## TAF14 – Transcription initiation factor TFIID subunit 14 in Saccharomyces cerevisiae [P35189]

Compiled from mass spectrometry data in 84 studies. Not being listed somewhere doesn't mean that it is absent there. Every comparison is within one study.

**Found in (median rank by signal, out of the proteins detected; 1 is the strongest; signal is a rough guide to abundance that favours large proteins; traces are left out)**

cultured cells [#900 of 3100 (77 studies, middle half 730 to 1100)]
colonies [#940 of 2500 (1 study)]
meiotic cells [#1600 of 2600 (1 study)]

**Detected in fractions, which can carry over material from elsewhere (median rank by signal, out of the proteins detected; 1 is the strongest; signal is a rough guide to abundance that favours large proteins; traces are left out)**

cultured cells, nucleus [#330 of 3300 (1 study)]
cultured cells, chromatin [#570 of 4300 (2 studies, 520 to 610)]
cultured cells, mitochondria [#870 of 3500 (2 studies, 760 to 990)]

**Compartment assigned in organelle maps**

nucleus [yeast cells]

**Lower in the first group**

chromatin fraction of alpha-factor G1-arrested Saccharomyces cerevisiae cells | Zeocin vs untreated, in wild-type cells | 3.3-fold (n=3)

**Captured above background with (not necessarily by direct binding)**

anti-FLAG pull-downs from Saccharomyces cerevisiae cells | Taf2-Flag pull-down vs untagged strain | quantified only in Taf2 wild type (n=3)

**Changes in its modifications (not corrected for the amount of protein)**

S169 phosphorylation (P35189): W303 Saccharomyces cerevisiae cells synchronized in G1 with alpha factor and released | nocodazole mitotic arrest (90 min) vs early S-phase (30 min) after release from G1 | 1.6-fold lower (n=3)
S169 phosphorylation (P35189): Saccharomyces cerevisiae wild-type cells grown in synthetic dextrose complete medium | nitrogen starvation vs exponential growth, wild type | 1.8-fold lower (n=6)
T141 phosphorylation (P35189): Saccharomyces cerevisiae wild-type cells grown in synthetic dextrose complete medium | nitrogen starvation vs exponential growth, wild type | 1.8-fold lower (n=6)
T146 phosphorylation (P35189): Saccharomyces cerevisiae wild-type cells grown in synthetic dextrose complete medium | nitrogen starvation vs exponential growth, wild type | 1.6-fold lower (n=6)
T154 phosphorylation (P35189): Saccharomyces cerevisiae wild-type cells grown in synthetic dextrose complete medium | nitrogen starvation vs exponential growth, wild type | 1.9-fold lower (n=6)